Biorientation of chromosomes in cell division protein 1 (Bod1) in Mus musculus

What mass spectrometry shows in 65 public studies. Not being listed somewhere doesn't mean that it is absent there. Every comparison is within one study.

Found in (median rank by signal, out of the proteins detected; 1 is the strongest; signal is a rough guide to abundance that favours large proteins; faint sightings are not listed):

  MII oocytes [no. 1000 of 5200 (3 studies, 960 to 1400)]
  late 1-cell embryo [no. 1100 of 5200 (2 studies, 1000 to 1100)]
  1-cell embryo [no. 910 of 2500 (1 study)]
  late 2-cell embryo [no. 1800 of 5200 (2 studies, 1600 to 2000)]
  glomerulus [no. 2600 of 6300 (1 study)]
  embryonic cerebral cortex [no. 2700 of 6200 (2 studies, 2600 to 2800)]
  skeletal muscle [no. 2900 of 6500 (3 studies, 1900 to 4100)]
  Hepa 1-6 cells [no. 3200 of 7800 (1 study)]
  heart [no. 3000 of 5500 (7 studies, 2100 to 5000)]
  quadriceps muscle [no. 2600 of 4000 (1 study)]
  spinal cord [no. 3500 of 6900 (1 study)]
  liver [no. 3500 of 6600 (3 studies, 3000 to 7200)]
  heart left ventricle [no. 2900 of 4200 (1 study)]
  embryo head [no. 3800 of 7400 (1 study)]
  cerebellum [no. 3600 of 6300 (2 studies, 3000 to 4100)]
  bone marrow inflammatory monocytes [no. 3700 of 6700 (1 study)]
  intestine [no. 4000 of 7800 (2 studies, 3500 to 4400)]
  cortex [no. 3700 of 6700 (1 study)]
  round spermatids [no. 3900 of 7000 (1 study)]
  pancreatic cancer cells [no. 4000 of 7100 (1 study)]
  retina [no. 3700 of 6100 (2 studies, 2700 to 4700)]
  somites [no. 4300 of 7500 (1 study)]
  embryonic stem cells [no. 4000 of 6400 (3 studies, 1900 to 4300)]
  brain [no. 4400 of 7800 (7 studies, 1900 to 6100)]
  hippocampus [no. 4200 of 7000 (4 studies, 3100 to 5000)]
  striatum [no. 4400 of 7700 (2 studies, 3100 to 5700)]
  embryonic fibroblasts [no. 4800 of 8800 (3 studies, 3600 to 5700)]
  anterior presomitic mesoderm [no. 4400 of 7500 (1 study)]
  hypothalamus [no. 4400 of 7100 (2 studies, 4400 to 4500)]
  spermatogonia [no. 4600 of 7300 (1 study)]
  cerebral cortex [no. 4400 of 6800 (5 studies, 2900 to 4600)]
  posterior presomitic mesoderm [no. 4600 of 7400 (1 study)]
  astrocytes [no. 4300 of 6100 (1 study)]
  pluripotent stem cells [no. 4600 of 7000 (1 study)]
  B16-F10 cells [no. 4800 of 7400 (1 study)]
  kidney [no. 5700 of 9400 (2 studies, 5400 to 5900)]
  ovary [no. 5200 of 7900 (1 study)]
  cortical neurons [no. 5500 of 8600 (1 study)]
  testis [no. 5600 of 8600 (1 study)]
  thalamus [no. 5800 of 8800 (1 study)]

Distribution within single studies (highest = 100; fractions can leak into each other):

  MII oocytes 100, late 1-cell embryo 95, late 2-cell embryo 44, 4-cell embryo 28, down to blastocyst 3
  fractions of neural stem cells: whole 100, cytosol 72, nucleus 34

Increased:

  mouse embryonic stem cell-derived gastruloids; 96 h vs 0 h: 2.1-fold (n=3)
  mouse embryonic stem cell-derived gastruloids; 120 h vs 0 h: 2.1-fold (n=3)
  intestinal epithelial cells isolated from the colon of mice; wild-type Citrobacter rodentium infection vs uninfected: 1.4-fold (n=2)
  oocytes isolated from mouse ovaries; postnatal day 5 vs day 2: 2.7-fold (n=6)
  sorted male germ cells from mouse testis; zygotene vs leptotene spermatocytes: 2-fold (n=3)
  sorted male germ cells from mouse testis; early diplotene vs late pachytene spermatocytes: 1.5-fold (n=3)

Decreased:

  mouse oocytes and preimplantation embryos; 8-cell embryo vs 4-cell embryo: 1.9-fold (n=3)
  splenic follicular B cells from mice, sorted and activated in culture with anti-IgM and IL-4 for 24 h; Myc knockout vs control: 3.5-fold (n=3)
  splenic CD23+ B cells from mice, purified and stimulated in vitro; TLR9 ligand added vs none, in Rock1 knockout B cells stimulated with anti-IgM and anti-CD40: 1.3-fold (n=4)
  cytoplasmic fraction of bone marrow cells from INR leukemic mice co-cultured with bone marrow endothelial cells; Compound 27 Elovl1 inhibitor (5 days) vs vehicle: 1.6-fold (n=3)
  C2C12 mouse myotubes; sorafenib vs DMSO: quantified only in DMSO control (n=3)
  cultured early preimplantation embryos of mice; cycloheximide (12 h) vs untreated (12 h): 2-fold (n=2)
  mouse oocytes and preimplantation embryos; late 2-cell embryo vs late 1-cell embryo: 2.2-fold (n=3)
  primary hepatocytes isolated from liver of adult male C57BL/6NTac mice and 2D-cultured vs liver of adult male C57BL/6NTac mice; 24 h 2D culture of primary hepatocytes vs whole liver: quantified only in Liver (n=8)

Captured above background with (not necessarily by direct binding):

  anti-GFP pull-downs from nuclear extracts of mouse embryonic stem cells carrying inducible emGFP-RBM15; emGFP-RBM15 pull-down (doxycycline-induced) vs uninduced control pull-down: quantified only in RBM15 IP (n=2)

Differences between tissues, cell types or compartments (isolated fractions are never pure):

  Mus musculus nuclear extract; kidney vs liver, ZT4: 1.9-fold higher (n=3)
  mouse neural stem cells; nucleus vs whole cell input: 2.6-fold lower (n=4)
  mouse neural stem cells; nucleus vs cytosol: 2.1-fold lower (n=4)